**Apis mellifera Succinate--CoA ligase (LOC725169) [A0A7M7L8V2]**

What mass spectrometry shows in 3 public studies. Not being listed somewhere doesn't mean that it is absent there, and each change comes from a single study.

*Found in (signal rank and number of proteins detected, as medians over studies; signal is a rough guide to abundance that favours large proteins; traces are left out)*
sperm  rank 620 of 3400 (1 study)
venom  rank 310 of 450 (1 study)
whole body  rank 840 of 1700 (1 study)